## Proteome of the human HS-5 bone marrow stromal cell line [1-245 of 7853]

HS-5 is a human bone marrow stromal cell line immortalized with the human papillomavirus E6/E7 genes. It is fibroblast-like, secretes many growth factors and cytokines, and is widely used to model how marrow stroma supports blood and leukemia cells. Whole cultured cells were lysed and their proteins measured by tandem mass tag labelling with peptide fractionation.

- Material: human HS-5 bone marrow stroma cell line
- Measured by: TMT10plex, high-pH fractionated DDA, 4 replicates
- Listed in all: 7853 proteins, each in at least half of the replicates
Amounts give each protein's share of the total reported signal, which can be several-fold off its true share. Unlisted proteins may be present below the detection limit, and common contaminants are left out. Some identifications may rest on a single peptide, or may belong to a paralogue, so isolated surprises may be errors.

| rank | gene name | protein name | abundance (ppm) |
| --- | --- | --- | --- |
| 1 | PLEC | Plectin | 12000 |
| 2 | VIM | Vimentin | 10000 |
| 3 | MYH9 | Myosin-9 | 9600 |
| 4 | GAPDH | Glyceraldehyde-3-phosphate dehydrogenase | 5800 |
| 5 | FLNA | Filamin-A | 5800 |
| 6 | AHNAK | Neuroblast differentiation-associated protein AHNAK | 5500 |
| 7 | FLNC | Filamin-C | 4600 |
| 8 | PKM | Pyruvate kinase PKM | 4600 |
| 9 | EEF1A1 | Elongation factor 1-alpha 1 | 4600 |
| 10 | ENO1 | Alpha-enolase | 4100 |
| 11 | DYNC1H1 | Cytoplasmic dynein 1 heavy chain 1 | 3900 |
| 12 | TLN1 | Talin-1 | 3200 |
| 13 | P4HB | Protein disulfide-isomerase | 3100 |
| 14 | ANXA2 | Annexin | 2800 |
| 15 | LMNA | Prelamin-A/C | 2800 |
| 16 | HSP90B1 | Endoplasmin | 2800 |
| 17 | ANXA6 | Annexin | 2700 |
| 18 | SPTAN1 | Spectrin alpha chain, non-erythrocytic 1 | 2600 |
| 19 | VCL | Vinculin | 2600 |
| 20 | PGK1 | Phosphoglycerate kinase 1 | 2600 |
| 21 | COL6A3 | Collagen alpha-3(VI) chain | 2600 |
| 22 | CALD1 | Caldesmon | 2600 |
| 23 | LDHA | L-lactate dehydrogenase A chain | 2500 |
| 24 | LRP1 | Prolow-density lipoprotein receptor-related protein 1 | 2500 |
| 25 | MSN | Moesin | 2400 |
| 26 | HSPA8 | Heat shock cognate 71 kDa protein | 2400 |
| 27 | RRBP1 | Ribosome-binding protein 1 | 2400 |
| 28 | EEA1 | Early endosome antigen 1 | 2400 |
| 29 | MAP1B | Microtubule-associated protein 1B | 2200 |
| 30 | EEF2 | Elongation factor 2 | 2200 |
| 31 | DST | Dystonin | 2200 |
| 32 | MYOF | Myoferlin | 2100 |
| 33 | HSPA5 | Endoplasmic reticulum chaperone BiP | 2100 |
| 34 | FLNB | Filamin-B | 2100 |
| 35 | PRKDC | DNA-dependent protein kinase catalytic subunit | 2100 |
| 36 | CALR | Calreticulin | 2000 |
| 37 | MACF1 | Microtubule-actin cross-linking factor 1, isoforms 1/2/3/5 | 2000 |
| 38 | PDIA3 | Protein disulfide-isomerase A3 | 2000 |
| 39 | SPTBN1 | Spectrin beta chain, non-erythrocytic 1 | 1900 |
| 40 | HNRNPU | Heterogeneous nuclear ribonucleoprotein U | 1900 |
| 41 | ALDOA | Fructose-bisphosphate aldolase A | 1900 |
| 42 | ATP5F1A | ATP synthase F(1) complex subunit alpha, mitochondrial | 1700 |
| 43 | MAP1A | Microtubule-associated protein 1A | 1700 |
| 44 | NCL | Nucleolin | 1700 |
| 45 | ACTN4 | Alpha-actinin-4 | 1600 |
| 46 | VCP | Transitional endoplasmic reticulum ATPase | 1600 |
| 47 | HSPA9 | Stress-70 protein, mitochondrial | 1600 |
| 48 | PDIA4 | Protein disulfide-isomerase A4 | 1600 |
| 49 | CLTC | Clathrin heavy chain | 1500 |
| 50 | ANXA5 | Annexin A5 | 1500 |
| 51 | IQGAP1 | Ras GTPase-activating-like protein IQGAP1 | 1500 |
| 52 | FN1 | Fibronectin | 1500 |
| 53 | TPR | Nucleoprotein TPR | 1500 |
| 54 | ACLY | ATP-citrate synthase | 1500 |
| 55 | MAP4 | Microtubule-associated protein | 1500 |
| 56 | GCN1 | Stalled ribosome sensor GCN1 | 1400 |
| 57 | LRPPRC | Leucine-rich PPR motif-containing protein, mitochondrial | 1400 |
| 58 | HDLBP | High density lipoprotein binding protein (Vigilin), isoform CRA_a | 1400 |
| 59 | IGF2R | Cation-independent mannose-6-phosphate receptor | 1400 |
| 60 | KTN1 | Kinectin | 1400 |
| 61 | SYNE1 | Nesprin-1 | 1400 |
| 62 | EIF3A | Eukaryotic translation initiation factor 3 subunit A | 1400 |
| 63 | HNRNPM | Heterogeneous nuclear ribonucleoprotein M | 1300 |
| 64 | CKAP4 | Cytoskeleton-associated protein 4 | 1300 |
| 65 | ACTN1 | Alpha-actinin-1 | 1300 |
| 66 | MVP | Major vault protein | 1300 |
| 67 | CALU | Calumenin | 1300 |
| 68 | GOLGB1 | Golgin subfamily B member 1 | 1300 |
| 69 | EPRS1 | Bifunctional glutamate/proline--tRNA ligase | 1300 |
| 70 | ANXA1 | Annexin A1 | 1300 |
| 71 | CAP1 | Adenylyl cyclase-associated protein 1 | 1300 |
| 72 | CCT8 | T-complex protein 1 subunit theta | 1200 |
| 73 | COPA | Coatomer subunit alpha | 1200 |
| 74 | RPL4 | Large ribosomal subunit protein uL4 | 1200 |
| 75 | FASN | Fatty acid synthase | 1200 |
| 76 | AHNAK2 | Protein AHNAK2 | 1200 |
| 77 | PPIB | Peptidyl-prolyl cis-trans isomerase B | 1200 |
| 78 | STIP1 | Stress-induced-phosphoprotein 1 | 1200 |
| 79 | HSP90AB1 | Heat shock protein HSP 90-beta | 1200 |
| 80 | RPN1 | Dolichyl-diphosphooligosaccharide--protein glycosyltransferase subunit 1 | 1200 |
| 81 | ITGB1 | Integrin beta-1 | 1100 |
| 82 | TALDO1 | Transaldolase | 1100 |
| 83 | PDIA6 | Protein disulfide-isomerase A6 | 1100 |
| 84 | PPIA | Peptidyl-prolyl cis-trans isomerase A | 1100 |
| 85 | TAGLN2 | Transgelin-2 | 1100 |
| 86 | PDCD6IP | Programmed cell death 6-interacting protein | 1100 |
| 87 | CCT5 | T-complex protein 1 subunit epsilon | 1100 |
| 88 | PSMD2 | 26S proteasome non-ATPase regulatory subunit 2 | 1100 |
| 89 | CFL1 | Cofilin-1 | 1100 |
| 90 | SND1 | Staphylococcal nuclease domain-containing protein 1 | 1100 |
| 91 | NUMA1 | Nuclear mitotic apparatus protein 1 | 1100 |
| 92 | PLOD2 | Procollagen-lysine,2-oxoglutarate 5-dioxygenase 2 | 1100 |
| 93 | EIF4G1 | Eukaryotic translation initiation factor 4 gamma 1 | 1100 |
| 94 | YWHAZ | 14-3-3 protein zeta/delta | 1100 |
| 95 | HSPD1 | 60 kDa heat shock protein, mitochondrial | 1100 |
| 96 | HADHA | Trifunctional enzyme subunit alpha, mitochondrial | 1100 |
| 97 | HK1 | Hexokinase-1 | 1100 |
| 98 | GANAB | Neutral alpha-glucosidase AB | 1100 |
| 99 | H4C1 | Histone H4 | 1100 |
| 100 | MDH2 | Malate dehydrogenase, mitochondrial | 1100 |
| 101 | UTRN | Utrophin | 1000 |
| 102 | UBR4 | E3 ubiquitin-protein ligase UBR4 | 1000 |
| 103 | MYO1B | Unconventional myosin-Ib | 1000 |
| 104 | LIMA1 | LIM domain and actin-binding protein 1 | 1000 |
| 105 | ASPH | Aspartyl/asparaginyl beta-hydroxylase | 1000 |
| 106 | HSP90AA1 | Heat shock protein HSP 90-alpha | 1000 |
| 107 | DHX9 | ATP-dependent RNA helicase A | 990 |
| 108 | CORO1C | Coronin-1C | 990 |
| 109 | TKT | Transketolase | 980 |
| 110 | UBA1 | Ubiquitin-like modifier-activating enzyme 1 | 980 |
| 111 | KIF5B | Kinesin-1 heavy chain | 980 |
| 112 | HSPA4 | Heat shock 70 kDa protein 4 | 980 |
| 113 | CKAP5 | Cytoskeleton-associated protein 5 | 980 |
| 114 | TPI1 | Triosephosphate isomerase | 970 |
| 115 | ANPEP | Aminopeptidase N | 970 |
| 116 | XRCC6 | X-ray repair cross-complementing protein 6 | 970 |
| 117 | CTTN | Src substrate cortactin | 960 |
| 118 | WDR1 | WD repeat-containing protein 1 | 960 |
| 119 | PLS3 | Plastin-3 | 960 |
| 120 | RPL19 | Ribosomal protein L19 | 960 |
| 121 | SOD1 | Superoxide dismutase [Cu-Zn] | 950 |
| 122 | TPM4 | Tropomyosin alpha-4 chain | 950 |
| 123 | GOLGA4 | Golgin subfamily A member 4 | 950 |
| 124 | PRPF8 | Pre-mRNA-processing-splicing factor 8 | 950 |
| 125 | CAV1 | Caveolin | 940 |
| 126 | RPL6 | Large ribosomal subunit protein eL6 | 940 |
| 127 | TAGLN | Transgelin | 930 |
| 128 | ARHGDIA | Rho GDP-dissociation inhibitor 1 | 930 |
| 129 | PSMD1 | 26S proteasome non-ATPase regulatory subunit 1 | 920 |
| 130 | SFPQ | Splicing factor, proline- and glutamine-rich | 920 |
| 131 | CAND1 | Cullin-associated NEDD8-dissociated protein 1 | 910 |
| 132 | ATP2A2 | Sarcoplasmic/endoplasmic reticulum calcium ATPase 2 | 900 |
| 133 | STAT1 | Signal transducer and activator of transcription 1-alpha/beta | 870 |
| 134 | LGALS1 | Galectin-1 | 870 |
| 135 | COPB2 | Coatomer subunit beta' | 870 |
| 136 | TFRC | Transferrin receptor protein 1 | 870 |
| 137 | FKBP10 | Peptidyl-prolyl cis-trans isomerase FKBP10 | 860 |
| 138 | IMMT | MICOS complex subunit MIC60 | 860 |
| 139 | MATR3 | Matrin-3 | 850 |
| 140 | CAST | Calpastatin | 850 |
| 141 | THRAP3 | Thyroid hormone receptor-associated protein 3 | 850 |
| 142 | RPLP0 | 60S acidic ribosomal protein P0 | 850 |
| 143 | SERPINH1 | Serpin H1 | 840 |
| 144 | HYOU1 | Hypoxia up-regulated protein 1 | 840 |
| 145 | NPM1 | Nucleophosmin | 840 |
| 146 | RPL5 | Large ribosomal subunit protein uL18 | 840 |
| 147 | GARS1 | Glycine--tRNA ligase | 840 |
| 148 | RAD50 | DNA repair protein RAD50 | 830 |
| 149 | HNRNPC | Heterogeneous nuclear ribonucleoproteins C1/C2 | 830 |
| 150 | CCT2 | T-complex protein 1 subunit beta | 820 |
| 151 | HUWE1 | E3 ubiquitin-protein ligase HUWE1 | 820 |
| 152 | CLIP1 | CAP-Gly domain-containing linker protein 1 | 820 |
| 153 | CSDE1 | Cold shock domain-containing protein E1 | 820 |
| 154 | RPS9 | 40S ribosomal protein S9 | 810 |
| 155 | CCT7 | T-complex protein 1 subunit eta | 810 |
| 156 | USO1 | General vesicular transport factor p115 | 810 |
| 157 | HNRNPK | Heterogeneous nuclear ribonucleoprotein K | 810 |
| 158 | EEF1G | Elongation factor 1-gamma | 800 |
| 159 | LDHB | L-lactate dehydrogenase B chain | 800 |
| 160 | PGAM1 | Phosphoglycerate mutase 1 | 800 |
| 161 | CCT3 | T-complex protein 1 subunit gamma | 800 |
| 162 | RPS3 | 40S ribosomal protein S3 | 800 |
| 163 | SEC31A | Protein transport protein Sec31A | 800 |
| 164 | CAPZB | F-actin-capping protein subunit beta | 790 |
| 165 | EIF3CL | Eukaryotic translation initiation factor 3 subunit C-like protein | 790 |
| 166 | DCTN1 | Dynactin subunit 1 | 790 |
| 167 | SNRNP200 | U5 small nuclear ribonucleoprotein 200 kDa helicase | 790 |
| 168 | TGFBI | Transforming growth factor-beta-induced protein ig-h3 | 780 |
| 169 | HNRNPA2B1 | Heterogeneous nuclear ribonucleoproteins A2/B1 | 780 |
| 170 | DSP | Desmoplakin | 780 |
| 171 | MKI67 | Proliferation marker protein Ki-67 | 780 |
| 172 | MYO1C | Unconventional myosin-Ic | 780 |
| 173 | RPL13A | Large ribosomal subunit protein uL13 | 770 |
| 174 | XRCC5 | X-ray repair cross-complementing protein 5 | 760 |
| 175 | CCT4 | T-complex protein 1 subunit delta | 760 |
| 176 | GLG1 | Golgi apparatus protein 1 | 760 |
| 177 | YWHAE | 14-3-3 protein epsilon | 750 |
| 178 | UGGT1 | UDP-glucose:glycoprotein glucosyltransferase 1 | 750 |
| 179 | IARS1 | Isoleucine--tRNA ligase, cytoplasmic | 750 |
| 180 | LMNB2 | Lamin B2, isoform CRA_a | 750 |
| 181 | RARS1 | Arginine--tRNA ligase, cytoplasmic | 740 |
| 182 | LAMB1 | Laminin subunit beta-1 | 740 |
| 183 | HSPH1 | Heat shock protein 105 kDa | 740 |
| 184 | PLOD1 | Procollagen-lysine,2-oxoglutarate 5-dioxygenase 1 | 740 |
| 185 | CCT6A | T-complex protein 1 subunit zeta | 740 |
| 186 | UGDH | UDP-glucose 6-dehydrogenase | 730 |
| 187 | TOP2B | DNA topoisomerase 2-beta | 730 |
| 188 | ARPC2 | Actin-related protein 2/3 complex subunit 2 | 730 |
| 189 | GSN | Gelsolin | 730 |
| 190 | SUPT16H | FACT complex subunit SPT16 | 730 |
| 191 | LMNB1 | Lamin-B1 | 730 |
| 192 | COPB1 | Coatomer subunit beta | 720 |
| 193 | RNF213 | E3 ubiquitin-protein ligase RNF213 | 720 |
| 194 | DDX1 | ATP-dependent RNA helicase DDX1 | 720 |
| 195 | PFN1 | Profilin-1 | 720 |
| 196 | MIA3 | Transport and Golgi organization protein 1 homolog | 720 |
| 197 | TRIP11 | Thyroid receptor-interacting protein 11 | 720 |
| 198 | PLIN3 | Perilipin-3 | 710 |
| 199 | PPP1R12A | Protein phosphatase 1 regulatory subunit 12A | 710 |
| 200 | SMC1A | Structural maintenance of chromosomes protein 1A | 710 |
| 201 | PA2G4 | Proliferation-associated protein 2G4 | 710 |
| 202 | RPL3 | Large ribosomal subunit protein uL3 | 700 |
| 203 | SMC2 | Structural maintenance of chromosomes protein 2 | 700 |
| 204 | LMAN1 | Protein ERGIC-53 | 700 |
| 205 | LASP1 | LIM and SH3 domain protein 1 | 700 |
| 206 | EIF5B | Eukaryotic translation initiation factor 5B | 700 |
| 207 | RPS3A | Small ribosomal subunit protein eS1 | 700 |
| 208 | TCP1 | T-complex protein 1 subunit alpha | 700 |
| 209 | LMO7 | LIM domain only protein 7 | 700 |
| 210 | NPEPPS | Puromycin-sensitive aminopeptidase | 690 |
| 211 | PHB2 | Prohibitin-2 | 690 |
| 212 | PGD | 6-phosphogluconate dehydrogenase, decarboxylating | 690 |
| 213 | PGM1 | Phosphoglucomutase-1 | 690 |
| 214 | RPS2 | Small ribosomal subunit protein uS5 | 680 |
| 215 | RANBP2 | E3 SUMO-protein ligase RanBP2 | 680 |
| 216 | SEPTIN7 | Septin-7 | 680 |
| 217 | YARS1 | Tyrosine--tRNA ligase, cytoplasmic | 680 |
| 218 | NONO | Non-POU domain-containing octamer-binding protein | 670 |
| 219 | TXNRD1 | Thioredoxin reductase 1, cytoplasmic | 670 |
| 220 | SF3B1 | Splicing factor 3B subunit 1 | 670 |
| 221 | TPM1 | Tropomyosin alpha-1 chain | 660 |
| 222 | CTNND1 | Catenin delta-1 | 660 |
| 223 | HNRNPA1 | Heterogeneous nuclear ribonucleoprotein A1 | 660 |
| 224 | G6PD | Glucose-6-phosphate 1-dehydrogenase | 660 |
| 225 | HNRNPUL2 | Heterogeneous nuclear ribonucleoprotein U-like protein 2 | 660 |
| 226 | GPI | Glucose-6-phosphate isomerase | 660 |
| 227 | MTHFD1 | C-1-tetrahydrofolate synthase, cytoplasmic | 650 |
| 228 | AARS1 | Alanine--tRNA ligase, cytoplasmic | 650 |
| 229 | RAI14 | Ankycorbin | 650 |
| 230 | PITRM1 | Presequence protease, mitochondrial | 640 |
| 231 | SMC3 | Structural maintenance of chromosomes protein 3 | 640 |
| 232 | GBF1 | Golgi-specific brefeldin A-resistance guanine nucleotide exchange factor 1 | 640 |
| 233 | LARS1 | Leucine--tRNA ligase, cytoplasmic | 640 |
| 234 | LAMC1 | Laminin subunit gamma-1 | 630 |
| 235 | PFKP | ATP-dependent 6-phosphofructokinase, platelet type | 630 |
| 236 | RCN1 | Reticulocalbin-1 | 630 |
| 237 | NNT | NAD(P) transhydrogenase, mitochondrial | 630 |
| 238 | IPO5 | Importin-5 | 630 |
| 239 | CANX | Calnexin | 630 |
| 240 | NT5E | 5'-nucleotidase | 630 |
| 241 | AP2A1 | AP-2 complex subunit alpha-1 | 620 |
| 242 | VPS35 | Vacuolar protein sorting-associated protein 35 | 620 |
| 243 | SERPINB2 | Plasminogen activator inhibitor 2 | 620 |
| 244 | ACTR3 | Actin-related protein 3 | 620 |
| 245 | RPL8 | Large ribosomal subunit protein uL2 | 620 |

Besides the cytoskeletal and adhesion proteins typical of adherent mesenchymal cells (plectin, vimentin, myosin-9, filamins, talin, caldesmon), the top of the list holds many ER folding and secretory-pathway proteins, including protein disulfide-isomerases, endoplasmin, BiP and calreticulin. Collagen VI alpha-3 and LRP1 are also prominent, in keeping with a matrix-producing, secretory fibroblast-like cell.